**Protein content of whole wild-type adult Caenorhabditis elegans hermaphrodites [1-271 of 5429]**

Whole, untreated wild-type C. elegans were collected as synchronized 1-day-old adults, when all somatic cells are post-mitotic. The worms were grown on plates with E. coli as food, then lysed whole, so the profile mixes muscle, intestine, hypodermis, neurons and the germline with its embryos.

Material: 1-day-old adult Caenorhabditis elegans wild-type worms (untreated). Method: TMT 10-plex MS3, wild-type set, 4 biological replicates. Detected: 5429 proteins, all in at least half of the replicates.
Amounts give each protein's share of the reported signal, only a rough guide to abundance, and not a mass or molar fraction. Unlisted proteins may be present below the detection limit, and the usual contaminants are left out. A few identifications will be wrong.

| rank | gene | name | amount (%) |
| --- | --- | --- | --- |
| 1 | unc-54 | Myosin-4 | 0.67 |
| 2 | unc-22 | Twitchin | 0.48 |
| 3 | unc-89 | Muscle M-line assembly protein unc-89 | 0.46 |
| 4 | eef-1A.1 | Elongation factor 1-alpha | 0.42 |
| 5 | eef-2 | Elongation factor 2 | 0.39 |
| 6 | vit-6 | Vitellogenin-6 | 0.38 |
| 7 | atp-1 | ATP synthase subunit alpha, mitochondrial | 0.36 |
| 8 | ketn-1 | Kettin homolog | 0.34 |
| 9 | myo-3 | Myosin-3 | 0.34 |
| 10 | myo-2 | Myosin-2 | 0.32 |
| 11 | myo-1 | Myosin-1 | 0.32 |
| 12 | vgln-1 | ViGiLN homolog | 0.29 |
| 13 | pdi-2 | Protein disulfide-isomerase 2 | 0.29 |
| 14 | anc-1 | Nuclear anchorage protein 1 | 0.27 |
| 15 | hsp-90 | Heat shock protein 90 | 0.27 |
| 16 | unc-15 | Paramyosin | 0.27 |
| 17 | ahcy-1 | Adenosylhomocysteinase | 0.26 |
| 18 | pyr-1 | Multifunctional protein pyr-1 | 0.25 |
| 19 | ttn-1 | Titin homolog | 0.24 |
| 20 | hsp-1 | Heat shock protein hsp-1 | 0.24 |
| 21 | gdh-1 | Glutamate dehydrogenase | 0.22 |
| 22 | epi-1 | Uncharacterized protein | 0.21 |
| 23 | let-805 | Myotactin form B | 0.21 |
| 24 | dhc-1 | Dynein heavy chain, cytoplasmic | 0.21 |
| 25 | fln-1 | FiLamiN (Actin binding protein) homolog | 0.21 |
| 26 | ifb-1 | Intermediate filament protein ifb-1 | 0.21 |
| 27 | rplp-0 | Large ribosomal subunit protein uL10 | 0.2 |
| 28 | cct-8 | T-complex protein 1 subunit theta | 0.2 |
| 29 | clik-1 | CaLponIn-liKe proteins | 0.2 |
| 30 | vab-10 | Spectrin beta chain | 0.2 |
| 31 | egl-45 | Eukaryotic translation initiation factor 3 subunit A | 0.2 |
| 32 | lfi-1 | Lin-5 (Five) Interacting protein | 0.19 |
| 33 | gcn-1 | GCN (Yeast General Control Nondrepressible) homolog | 0.19 |
| 34 | fasn-1 | Fatty Acid SyNthase | 0.19 |
| 35 | rpl-3 | Large ribosomal subunit protein uL3 | 0.19 |
| 36 | hsp-6 | Heat shock protein hsp-6 | 0.18 |
| 37 | tkt-1 | TransKeTolase homolog | 0.18 |
| 38 | unc-87 | Protein unc-87 | 0.18 |
| 39 | ant-1.1 | Adenine Nucleotide Translocator | 0.18 |
| 40 | rpl-4 | Large ribosomal subunit protein uL4 | 0.18 |
| 41 | spc-1 | SPeCtrin | 0.18 |
| 42 | tsn-1 | Tudor Staphylococcal Nuclease homolog | 0.17 |
| 43 | CELE_Y69A2AR.18 | F-ATPase gamma subunit | 0.17 |
| 44 | tln-1 | FERM domain-containing protein | 0.17 |
| 45 | act-1 | Actin-1 | 0.17 |
| 46 | npa-1 | Nematode Polyprotein Allergen related | 0.16 |
| 47 | mlc-3 | Myosin, essential light chain | 0.16 |
| 48 | vit-2 | Vitellogenin-2 | 0.16 |
| 49 | F46H5.3 | Probable arginine kinase F46H5.3 | 0.16 |
| 50 | CELE_T08G11.1 | Vacuolar protein sorting-associated protein 13 | 0.16 |
| 51 | dim-1 | Disorganized muscle protein 1 | 0.16 |
| 52 | mdh-2 | Malate dehydrogenase, mitochondrial | 0.16 |
| 53 | vha-13 | V-type proton ATPase catalytic subunit A | 0.16 |
| 54 | eat-6 | Sodium/potassium-transporting ATPase subunit alpha | 0.16 |
| 55 | aco-1 | Cytoplasmic aconitate hydratase | 0.16 |
| 56 | unc-70 | Spectrin beta chain | 0.16 |
| 57 | rps-2 | Small ribosomal subunit protein uS5 | 0.16 |
| 58 | rpl-7A | Large ribosomal subunit protein eL8 | 0.15 |
| 59 | rps-3A | Small ribosomal subunit protein eS1 | 0.15 |
| 60 | rps-3 | Small ribosomal subunit protein uS3 | 0.15 |
| 61 | him-4 | Hemicentin | 0.15 |
| 62 | hsp-60 | Chaperonin homolog Hsp-60, mitochondrial | 0.15 |
| 63 | chc-1 | Probable clathrin heavy chain 1 | 0.14 |
| 64 | pam-1 | Puromycin-sensitive aminopeptidase | 0.14 |
| 65 | nmy-1 | Non-muscle MYosin | 0.14 |
| 66 | pcca-1 | Propionyl-CoA carboxylase alpha chain, mitochondrial | 0.14 |
| 67 | pod-2 | Acetyl-CoA carboxylase | 0.14 |
| 68 | fkb-5 | Peptidylprolyl isomerase | 0.14 |
| 69 | cct-5 | T-complex protein 1 subunit epsilon | 0.14 |
| 70 | eel-1 | Enhancer of EfL-1 mutant phenotype | 0.14 |
| 71 | nmy-2 | Non-muscle MYosin | 0.13 |
| 72 | enpl-1 | Endoplasmin homolog | 0.13 |
| 73 | alh-8 | Probable methylmalonate-semialdehyde/malonate-semialdehyde dehydrogenase [acylating], mitochondrial | 0.13 |
| 74 | rpn-1 | Proteasome Regulatory Particle, Non-ATPase-like | 0.13 |
| 75 | let-716 | rRNA biogenesis protein RRP5 | 0.13 |
| 76 | aars-2 | Alanine--tRNA ligase, cytoplasmic | 0.13 |
| 77 | rps-6 | Small ribosomal subunit protein eS6 | 0.13 |
| 78 | cts-1 | Probable citrate synthase, mitochondrial | 0.13 |
| 79 | ifa-1 | Intermediate filament protein ifa-1 | 0.13 |
| 80 | ifg-1 | Initiation Factor 4G (eIF4G) family | 0.13 |
| 81 | atp-2 | ATP synthase subunit beta, mitochondrial | 0.13 |
| 82 | pdi-3 | Protein disulfide-isomerase | 0.13 |
| 83 | npp-21 | Nuclear Pore complex Protein | 0.13 |
| 84 | tpp-2 | Tripeptidyl-peptidase 2 | 0.12 |
| 85 | unc-44 | AO66 ankyrin | 0.12 |
| 86 | ifb-2 | Intermediate Filament, B | 0.12 |
| 87 | clu-1 | Clustered mitochondria protein homolog | 0.12 |
| 88 | myo-5 | MYOsin heavy chain structural genes | 0.12 |
| 89 | nep-17 | NEPrilysin metallopeptidase family | 0.12 |
| 90 | rpl-10L | Large ribosomal subunit protein uL16 | 0.12 |
| 91 | ears-1 | Glutamyl(E) Amino-acyl tRNA Synthetase | 0.12 |
| 92 | hsp-3 | Heat shock 70 kDa protein C | 0.12 |
| 93 | F27D4.1 | Probable electron transfer flavoprotein subunit alpha, mitochondrial | 0.12 |
| 94 | cct-6 | T-complex protein 1 subunit zeta | 0.11 |
| 95 | rpl-13A | Large ribosomal subunit protein uL13 | 0.11 |
| 96 | rps-16 | Small ribosomal subunit protein uS9 | 0.11 |
| 97 | ribo-1 | Dolichyl-diphosphooligosaccharide--protein glycosyltransferase subunit 1 | 0.11 |
| 98 | mup-2 | Troponin T | 0.11 |
| 99 | cct-1 | T-complex protein 1 subunit alpha | 0.11 |
| 100 | erm-1 | Moesin/ezrin/radixin homolog 1 | 0.11 |
| 101 | cct-4 | T-complex protein 1 subunit delta | 0.11 |
| 102 | alh-1 | ALdehyde deHydrogenase | 0.11 |
| 103 | tars-1 | Threonine--tRNA ligase, cytoplasmic | 0.11 |
| 104 | hsp-110 | Heat shock protein 110 | 0.11 |
| 105 | eef-1G | Probable elongation factor 1-gamma | 0.11 |
| 106 | hpo-29 | N-alpha-acetyltransferase 16, NatA auxiliary subunit | 0.11 |
| 107 | rps-4 | Small ribosomal subunit protein eS4 | 0.11 |
| 108 | tct-1 | Translationally-controlled tumor protein homolog | 0.11 |
| 109 | aldo-1 | Fructose-bisphosphate aldolase 1 | 0.11 |
| 110 | qars-1 | Probable glutamine--tRNA ligase | 0.11 |
| 111 | rpn-5 | Proteasome Regulatory Particle, Non-ATPase-like | 0.11 |
| 112 | rpl-26 | Large ribosomal subunit protein uL24 | 0.1 |
| 113 | CELE_F55F10.1 | Midasin | 0.1 |
| 114 | C14B9.2 | Probable protein disulfide-isomerase A4 | 0.1 |
| 115 | act-5 | Actin | 0.1 |
| 116 | mel-32 | Serine hydroxymethyltransferase | 0.1 |
| 117 | dpyd-1 | Dihydropyrimidine dehydrogenase [NADP(+)] | 0.1 |
| 118 | CELE_F21C10.7 | Ig-like domain-containing protein | 0.1 |
| 119 | vha-11 | V-type proton ATPase subunit C | 0.1 |
| 120 | rps-13 | Small ribosomal subunit protein uS15 | 0.1 |
| 121 | sec-61 | Yeast SEC homolog | 0.1 |
| 122 | C31C9.2 | D-3-phosphoglycerate dehydrogenase | 0.099 |
| 123 | mdh-1 | Malate dehydrogenase, cytoplasmic | 0.099 |
| 124 | let-754 | Adenylate kinase | 0.098 |
| 125 | lars-1 | Leucine--tRNA ligase | 0.098 |
| 126 | CELE_F01G4.6 | Phosphate carrier protein, mitochondrial | 0.097 |
| 127 | nra-4 | Nicotinic receptor-associated protein 4 | 0.097 |
| 128 | pbs-5 | Proteasome subunit pbs-5 | 0.097 |
| 129 | rpl-6 | Large ribosomal subunit protein eL6 | 0.097 |
| 130 | rps-18 | Ribosomal Protein, Small subunit | 0.097 |
| 131 | pck-2 | Phosphoenolypyruvate CarboxyKinase | 0.097 |
| 132 | CELE_W08E12.7 | Peptidase M24 domain-containing protein | 0.097 |
| 133 | let-711 | CCR4-NOT transcription complex subunit let-711 | 0.097 |
| 134 | rack-1 | Small ribosomal subunit protein RACK1 | 0.096 |
| 135 | C44E4.4 | Lupus La protein | 0.096 |
| 136 | fkb-6 | Peptidylprolyl isomerase | 0.095 |
| 137 | pdha-1 | Pyruvate dehydrogenase E1 component subunit alpha | 0.095 |
| 138 | CELE_Y43F8B.1 | Prion-like-(Q/N-rich)-domain-bearing protein | 0.095 |
| 139 | dig-1 | Mesocentin | 0.094 |
| 140 | pab-1 | Polyadenylate-binding protein | 0.094 |
| 141 | pmt-2 | Phosphoethanolamine N-methyltransferase 2 | 0.094 |
| 142 | rpl-36 | Large ribosomal subunit protein eL36 | 0.093 |
| 143 | inf-1 | Eukaryotic initiation factor 4A | 0.093 |
| 144 | rpl-8 | Large ribosomal subunit protein uL2 | 0.093 |
| 145 | idh-1 | Isocitrate dehydrogenase | 0.093 |
| 146 | lam-1 | LAMinin related. See also lmb | 0.093 |
| 147 | dao-5 | Nucleolar protein dao-5 | 0.093 |
| 148 | ddx-17 | DEAD boX helicase homolog | 0.093 |
| 149 | ucr-1 | Cytochrome b-c1 complex subunit 1, mitochondrial | 0.093 |
| 150 | vdac-1 | Probable voltage-dependent anion-selective channel | 0.092 |
| 151 | aco-2 | Probable aconitate hydratase, mitochondrial | 0.092 |
| 152 | copb-1 | Coatomer subunit beta | 0.092 |
| 153 | glp-4 | Valine--tRNA ligase | 0.092 |
| 154 | C28H8.3 | Uncharacterized helicase C28H8.3 | 0.092 |
| 155 | uba-1 | UBA (Human ubiquitin) related | 0.092 |
| 156 | srpa-68 | Signal recognition particle subunit SRP68 | 0.092 |
| 157 | npp-9 | Nuclear Pore complex Protein | 0.091 |
| 158 | CELE_Y37E3.17 | Dimethylglycine dehydrogenase, mitochondrial | 0.091 |
| 159 | immt-1 | MICOS complex subunit MIC60-1 | 0.091 |
| 160 | tcc-1 | Transmembrane and Coiled-Coil protein | 0.091 |
| 161 | gtbp-1 | Ras GTPase-activating protein-binding protein gtbp-1 | 0.091 |
| 162 | ubq-2 | Ubiquitin-ribosomal protein eL40 fusion protein | 0.09 |
| 163 | rpl-5 | Large ribosomal subunit protein uL18 | 0.09 |
| 164 | CELE_K10C2.1 | Carboxypeptidase | 0.09 |
| 165 | rps-17 | Small ribosomal subunit protein eS17 | 0.09 |
| 166 | suca-1 | Succinate--CoA ligase [ADP-forming] subunit beta, mitochondrial | 0.089 |
| 167 | top-2 | DNA topoisomerase 2 top-2 | 0.089 |
| 168 | tufm-1 | Elongation factor Tu homologue | 0.089 |
| 169 | enol-1 | Enolase | 0.089 |
| 170 | prp-8 | Pre-mRNA-splicing factor 8 homolog | 0.088 |
| 171 | abcf-2 | ABC transporter, class F | 0.088 |
| 172 | CELE_Y47G6A.15 | DUF148 domain-containing protein | 0.088 |
| 173 | cct-2 | T-complex protein 1 subunit beta | 0.088 |
| 174 | CELE_F49E2.5 | Nucleolar protein 16 | 0.088 |
| 175 | puf-12 | Pumilio domain-containing protein 12 | 0.088 |
| 176 | larp-1 | La-related protein 1 | 0.087 |
| 177 | zyg-9 | Zygote defective protein 9 | 0.087 |
| 178 | rps-20 | Ribosomal Protein, Small subunit | 0.087 |
| 179 | vit-5 | Vitellogenin-5 | 0.087 |
| 180 | atad-3 | ATPase family AAA domain-containing protein 3 | 0.087 |
| 181 | fib-1 | rRNA 2'-O-methyltransferase fibrillarin | 0.087 |
| 182 | CELE_T22F3.3 | Alpha-1,4 glucan phosphorylase | 0.086 |
| 183 | sdha-1 | Succinate dehydrogenase [ubiquinone] flavoprotein subunit, mitochondrial | 0.086 |
| 184 | toe-1 | HEAT repeat-containing protein 1 homolog | 0.086 |
| 185 | vha-15 | Probable V-type proton ATPase subunit H 2 | 0.085 |
| 186 | dars-1 | Aspartate--tRNA ligase, cytoplasmic | 0.085 |
| 187 | C05D11.1 | Uncharacterized protein C05D11.1 | 0.085 |
| 188 | dbt-1 | Lipoamide acyltransferase component of branched-chain alpha-keto acid dehydrogenase complex, mitochondrial | 0.085 |
| 189 | nol-5 | NucleOLar protein | 0.085 |
| 190 | ftt-2 | 14-3-3-like protein 2 | 0.085 |
| 191 | eif-3.E | Eukaryotic translation initiation factor 3 subunit E | 0.085 |
| 192 | lev-11 | Uncharacterized protein | 0.084 |
| 193 | par-5 | 14-3-3-like protein 1 | 0.084 |
| 194 | dpt-1 | Dipeptidyl peptidase 3 | 0.084 |
| 195 | vig-1 | VIG (Drosophila Vasa Intronic Gene) ortholog | 0.084 |
| 196 | cpt-2 | Carnitine Palmitoyl Transferase | 0.083 |
| 197 | sucl-2 | Succinate--CoA ligase | 0.083 |
| 198 | ipgm-1 | 2,3-bisphosphoglycerate-independent phosphoglycerate mutase | 0.083 |
| 199 | pars-1 | Prolyl Amino-acyl tRNA Synthetase | 0.082 |
| 200 | gldc-1 | Glycine cleavage system P protein | 0.082 |
| 201 | dpy-18 | Prolyl 4-hydroxylase subunit alpha-1 | 0.082 |
| 202 | ola-1 | Obg-like ATPase 1 | 0.082 |
| 203 | mma-1 | Leucine-rich PPR motif-containing protein, mitochondrial | 0.082 |
| 204 | atp-5 | ATP synthase subunit | 0.082 |
| 205 | srpa-72 | Signal recognition particle subunit SRP72 | 0.081 |
| 206 | rpl-13 | Large ribosomal subunit protein eL13 | 0.081 |
| 207 | ech-1.2 | Enoyl-CoA Hydratase | 0.081 |
| 208 | rars-1 | Probable arginine--tRNA ligase, cytoplasmic | 0.081 |
| 209 | rpl-17 | Large ribosomal subunit protein uL22 | 0.08 |
| 210 | rpn-2 | 26S proteasome non-ATPase regulatory subunit 1 | 0.08 |
| 211 | icl-1 | Bifunctional glyoxylate cycle protein | 0.08 |
| 212 | vit-1 | Vitellogenin-1 | 0.079 |
| 213 | rpl-28 | Large ribosomal subunit protein eL28 | 0.079 |
| 214 | mlc-2 | Myosin regulatory light chain 2 | 0.079 |
| 215 | sucl-1 | Succinate--CoA ligase [ADP/GDP-forming] subunit alpha, mitochondrial | 0.079 |
| 216 | mmcm-1 | Probable methylmalonyl-CoA mutase, mitochondrial | 0.079 |
| 217 | dkc-1 | Putative H/ACA ribonucleoprotein complex subunit 4 | 0.078 |
| 218 | hecd-1 | HECtD1 ubiquitin ligase homolog | 0.078 |
| 219 | sma-1 | Spectrin beta chain | 0.078 |
| 220 | iffb-1 | Eukaryotic translation initiation factor eIF5B | 0.078 |
| 221 | pdi-1 | Protein disulfide-isomerase 1 | 0.078 |
| 222 | CELE_F42A10.5 | Protein CDV3 homolog | 0.078 |
| 223 | nst-1 | Guanine nucleotide-binding protein-like 3 homolog | 0.077 |
| 224 | tag-273 | LIM zinc-binding domain-containing protein | 0.077 |
| 225 | eif-3.C | Eukaryotic translation initiation factor 3 subunit C | 0.077 |
| 226 | acdh-12 | Acyl CoA DeHydrogenase | 0.077 |
| 227 | ogdh-1 | 2-oxoglutarate dehydrogenase, mitochondrial | 0.077 |
| 228 | laf-1 | ATP-dependent RNA helicase laf-1 | 0.077 |
| 229 | ifc-2 | Intermediate filament protein ifc-2 | 0.077 |
| 230 | aldo-2 | Fructose-bisphosphate aldolase 2 | 0.076 |
| 231 | pyc-1 | Pyruvate carboxylase 1 | 0.076 |
| 232 | fars-3 | Phenylalanine--tRNA ligase beta subunit | 0.076 |
| 233 | rps-8 | Small ribosomal subunit protein eS8 | 0.075 |
| 234 | phb-2 | Mitochondrial prohibitin complex protein 2 | 0.074 |
| 235 | gpi-1 | Glucose-6-phosphate isomerase | 0.074 |
| 236 | mars-1 | Methionine--tRNA ligase, cytoplasmic | 0.074 |
| 237 | cpna-2 | Copine family protein 2 | 0.074 |
| 238 | iars-1 | Isoleucine--tRNA ligase, cytoplasmic | 0.074 |
| 239 | acaa-2 | ACetyl-CoA Acyltransferase 2 homolog | 0.074 |
| 240 | mua-6 | Intermediate filament protein ifa-2 | 0.074 |
| 241 | vha-14 | V-type proton ATPase subunit D | 0.074 |
| 242 | pas-5 | Proteasome subunit alpha type-5 | 0.074 |
| 243 | C23G10.2 | RutC family protein C23G10.2 | 0.074 |
| 244 | gfi-1 | GEI-4 (Four) Interacting protein | 0.073 |
| 245 | unc-45 | UNC-45 | 0.073 |
| 246 | wago-1 | Argonaute protein wago-1 | 0.073 |
| 247 | rpl-21 | Large ribosomal subunit protein eL21 | 0.073 |
| 248 | dld-1 | Dihydrolipoyl dehydrogenase, mitochondrial | 0.072 |
| 249 | vbh-1 | Vasa-and Belle-like Helicase | 0.072 |
| 250 | abcf-1 | ABC transporter, class F | 0.072 |
| 251 | gcst-1 | Aminomethyltransferase | 0.072 |
| 252 | mig-6 | Papilin | 0.072 |
| 253 | imb-3 | IMportin Beta family | 0.071 |
| 254 | gyf-1 | GYF domain-containing protein gyf-1 | 0.071 |
| 255 | xhd-1 | xanthine dehydrogenase | 0.071 |
| 256 | phb-1 | Mitochondrial prohibitin complex protein 1 | 0.071 |
| 257 | ifa-4 | Intermediate filament protein ifa-4 | 0.071 |
| 258 | cct-3 | T-complex protein 1 subunit gamma | 0.07 |
| 259 | gfm-1 | Elongation factor G, mitochondrial | 0.07 |
| 260 | nlt-1 | Non-specific lipid-transfer protein-like 1 | 0.07 |
| 261 | apb-1 | AP complex subunit beta | 0.07 |
| 262 | nex-1 | Annexin | 0.07 |
| 263 | oatr-1 | Probable ornithine aminotransferase, mitochondrial | 0.07 |
| 264 | pgk-1 | Probable phosphoglycerate kinase | 0.07 |
| 265 | rplp-2.1 | Large ribosomal subunit protein P2 | 0.07 |
| 266 | CELE_E01G4.6 | CPG4 domain-containing protein | 0.069 |
| 267 | usp-5 | Ubiquitinyl hydrolase 1 | 0.069 |
| 268 | eif-3.H | Eukaryotic translation initiation factor 3 subunit H | 0.069 |
| 269 | CELE_F32A11.1 | Mitochondrial import inner membrane translocase subunit Tim21 | 0.069 |
| 270 | rpl-32 | Ribosomal Protein, Large subunit | 0.069 |
| 271 | npp-12 | Nuclear Pore complex Protein | 0.069 |

Body-wall and pharyngeal myosins (unc-54, myo-3, myo-1, myo-2), paramyosin and the giant sarcomere proteins twitchin and unc-89 rank near the top, reflecting how much of the worm is muscle. The yolk proteins vitellogenin-6 and vitellogenin-2 are also prominent, as expected for egg-laying adult hermaphrodites. Translation factors, chaperones and mitochondrial ATP synthase make up much of the rest.